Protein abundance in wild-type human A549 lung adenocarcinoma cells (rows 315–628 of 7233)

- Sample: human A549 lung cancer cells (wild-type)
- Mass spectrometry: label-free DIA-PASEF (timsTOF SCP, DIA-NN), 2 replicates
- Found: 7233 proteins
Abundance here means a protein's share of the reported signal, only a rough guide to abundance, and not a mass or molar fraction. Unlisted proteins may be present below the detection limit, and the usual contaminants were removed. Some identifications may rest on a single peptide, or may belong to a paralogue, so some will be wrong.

Gene name	Accession	Share (ppm)
ARPC2	O15144	600
RAP1A	P62834	590
CORO1C	Q9ULV4	590
CTSB	P07858	590
RPS6	P62753	580
SPCS2	Q15005	580
PPA1	Q15181	580
GLUD1	P00367	580
NUDC	Q9Y266	580
MCTS1	Q9ULC4	580
RPS4Y1	P22090	580
YBX3	P16989	580
RPS27	P42677	580
ATP5PD	O75947	570
SUMO3	P55854	570
EIF2S3	P41091	570
UQCRB	P14927	570
HSPA4	P34932	570
RAB7A	P51149	570
GSR	P00390	570
CAVIN1	Q6NZI2	570
DPYSL2	Q16555	560
RBM19	Q9Y4C8	560
CCT2	P78371	560
TCP1	P17987	560
RAB2B	Q8WUD1	560
PPIA	P62937	560
EHD2	Q9NZN4	560
RPN1	P04843	560
CYB5B	O43169	560
UQCRC2	P22695	560
FKBP3	Q00688	560
EMD	P50402	560
ARF6	P62330	560
CAPZB	P47756	560
GSTP1	P09211	560
RAB33B	Q9H082	560
SEPTIN9	Q9UHD8	560
ITGA3	P26006	560
BLVRA	P53004	550
CRYZ	Q08257	550
CCT4	P50991	550
DLST	P36957	550
LMNB1	P20700	550
PGRMC1	O00264	550
RPS21	P63220	550
UBE2M	P61081	550
COX4I1	P13073	550
MAT2A	P31153	540
RPL32	P62910	540
GARS1	P41250	540
CRMP1	Q14194	540
PRKCSH	P14314	540
LMNA	P02545	540
DDT	P30046	540
SFN	P31947	540
AHSA1	O95433	530
MYH10	P35580	530
DLD	P09622	530
HINT1	P49773	530
ANXA7	P20073	530
ACTN3	Q08043	530
GOT1	P17174	520
SRSF1	Q07955	520
DYNC1H1	Q14204	520
CAPN2	P17655	520
RPL27	P61353	520
GLS	O94925	520
MYL12B	O14950	520
TSN	Q15631	510
HDAC7	Q8WUI4	510
ATP5PB	P24539	510
FN1	P02751	510
FKBP4	Q02790	510
TFG	Q92734	510
EPRS1	P07814	510
CTTN	Q14247	510
STOM	P27105	510
TPM3	P06753	510
EHD1	Q9H4M9	510
RPS8	P62241	500
TUBB3	Q13509	500
AK3	Q9UIJ7	500
RPS16	P62249	500
HNRNPU	Q00839	500
YES1	P07947	500
PFN2	P35080	500
HSPH1	Q92598	500
DNAJA2	O60884	500
ACTA1	P68133	500
APEX1	P27695	500
RAB11B	Q15907	500
PMPCB	O75439	500
AP2S1	P53680	500
SPTBN1	Q01082	490
PSMC2	P35998	490
TARS1	P26639	490
SPTAN1	Q13813	490
TUBB6	Q9BUF5	490
RPS23	P62266	490
LMAN2	Q12907	490
CARS1	P49589	490
NDUFA4	O00483	490
PRDX6	P30041	490
CFL1	P23528	490
EIF4A3	P38919	490
PLIN3	O60664	490
DCAKD	Q8WVC6	490
SLC2A1	P11166	480
ACO1	P21399	480
GSS	P48637	480
PLS3	P13797	480
DARS1	P14868	480
PSMD3	O43242	480
PDHA1	P08559	480
OTUB1	Q96FW1	480
SLIRP	Q9GZT3	480
HARS1	P12081	480
EIF6	P56537	480
RPL10	P27635	480
LGALS3	P17931	480
ARPC3	O15145	480
RPL35A	P18077	480
ALDH3A2	P51648	470
LYPLA1	O75608	470
HSD17B10	Q99714	470
ETF1	P62495	470
TMED10	P49755	470
CAPN1	P07384	470
TOMM20	Q15388	470
PSMD7	P51665	470
CCT3	P49368	470
RPL7	P18124	470
FABP5	Q01469	470
ITGB1	P05556	470
IDH3A	P50213	470
CAP1	Q01518	470
ODAD4	Q96NG3	460
FASN	P49327	460
RPL29	P47914	460
RTN3	O95197	460
ACAD11	Q709F0	460
RAB11A	P62491	460
CAP2	P40123	460
DDX3X	O00571	450
CCT5	P48643	450
CROCC2	H7BZ55	450
PRMT1	Q99873	450
COX5A	P20674	450
TPM1	P09493	450
PSMC3	P17980	450
HPRT1	P00492	450
ACOT9	Q9Y305	450
PSMA3	P25788	440
MAP4	P27816	440
PSMA7	O14818	440
IMMT	Q16891	440
PCBP1	Q15365	440
RPS13	P62277	440
HSP90B2P	Q58FF3	440
PSMC1	P62191	440
TMED2	Q15363	440
CCT6A	P40227	440
H1-5	P16401	440
YWHAH	Q04917	440
PFAS	O15067	440
TXNDC5	Q8NBS9	430
UBA2	Q9UBT2	430
PSMB4	P28070	430
CHCHD3	Q9NX63	430
RPS25	P62851	430
ECHS1	P30084	430
CYRIB	Q9NUQ9	430
NCOR2	Q9Y618	430
PSMD2	Q13200	430
COX5B	P10606	430
HMOX1	P09601	430
RPL14	P50914	430
PDCD6IP	Q8WUM4	430
MESD	Q14696	430
LTA4H	P09960	430
PSMD8	P48556	430
CHMP4B	Q9H444	420
MYL6	P60660	420
TXNDC17	Q9BRA2	420
PNPO	Q9NVS9	420
SYNGR2	O43760	420
CDC42	P60953	420
TMED4	Q7Z7H5	420
SH3BGRL3	Q9H299	420
LRRC59	Q96AG4	420
FARSA	Q9Y285	420
G3BP1	Q13283	420
CALM1	P0DP23	420
ANKZF1	Q9H8Y5	420
USP5	P45974	420
UBE2I	P63279	420
VAMP2	P63027	410
NECTIN2	Q92692	410
JPT2	Q9H910	410
NUTF2	P61970	410
DHRS7	Q9Y394	410
ANXA3	P12429	410
OAT	P04181	410
MCM5	P33992	410
SERPINB1	P30740	410
RAB6D	Q53S08	410
APMAP	Q9HDC9	410
RPS27L	Q71UM5	410
ANP32B	Q92688	410
TMEM43	Q9BTV4	410
RPS10	P46783	400
MLEC	Q14165	400
DDX39B	Q13838	400
MRPS14	O60783	400
IPMK	Q8NFU5	400
TSPO	P30536	400
PTPRF	P10586	400
PPP2R1A	P30153	400
NDUFA13	Q9P0J0	400
PSMA4	P25789	400
MAVS	Q7Z434	400
VAPA	Q9P0L0	400
ACADVL	P49748	400
ALDH9A1	P49189	400
VPS35	Q96QK1	400
UQCRQ	O14949	400
RAD23B	P54727	390
BLTP3A	Q6BDS2	390
ELOB	Q15370	390
HNRNPR	O43390	390
IGF2BP1	Q9NZI8	390
GFPT1	Q06210	390
SEPTIN7	Q16181	390
JPT1	Q9UK76	390
TPD52L2	O43399	380
ATP5F1C	P36542	380
CSRP1	P21291	380
NSF	P46459	380
PSME1	Q06323	380
SND1	Q7KZF4	380
ANXA11	P50995	380
SLC1A5	Q15758	380
MT-CO1	P00395	380
MYO1C	O00159	380
TRAP1	Q12931	380
SET	Q01105	380
RPL10A	P62906	380
IMPDH2	P12268	380
NPEPPSL1	A6NEC2	380
HINT2	Q9BX68	380
DNAH11	Q96DT5	370
VDAC3	Q9Y277	370
PRKDC	P78527	370
NNMT	P40261	370
DDOST	P39656	370
OGDH	Q02218	370
KYNU	Q16719	370
REEP5	Q00765	370
TRAPPC9	Q96Q05	370
NIPSNAP2	O75323	370
SNRPGP15	A8MWD9	370
TAF15	Q92804	370
NACA	E9PAV3	370
SERPINH1	P50454	370
MAP2K2	P36507	370
NDUFS2	O75306	370
CAND1	Q86VP6	370
ABCC1	P33527	360
SH3KBP1	Q96B97	360
LMCD1	Q9NZU5	360
CTPS1	P17812	360
HMGB1	P09429	360
ATP5MF	P56134	360
RAB14	P61106	360
PYCR1	P32322	360
GLRX3	O76003	360
GLOD4	Q9HC38	360
NDUFB10	O96000	360
PPP1R9A	Q9ULJ8	360
ARPP19	P56211	360
CAST	P20810	360
EWSR1	Q01844	360
HEBP1	Q9NRV9	360
SKP1	P63208	360
PGLS	O95336	360
PAFAH1B1	P43034	360
PNPT1	Q8TCS8	350
UMPS	P11172	350
PSMD11	O00231	350
ATP5PO	P48047	350
UGP2	Q16851	350
HNRNPA3	P51991	350
TECR	Q9NZ01	350
TLN1	Q9Y490	350
RPS15	P62841	350
SQOR	Q9Y6N5	350
SHMT2	P34897	350
BAX	Q07812	350
ANP32A	P39687	350
TMOD3	Q9NYL9	350
ITGA2	P17301	350
MRPL50	Q8N5N7	350
RPL22	P35268	350
PEBP1	P30086	350
IDH3B	O43837	350
PSMD13	Q9UNM6	350
SEC61A1	P61619	340
DECR1	Q16698	340
PSMB2	P49721	340
UBE2L3	P68036	340
PSMA5	P28066	340
MRPL46	Q9H2W6	340
INTS1	Q8N201	340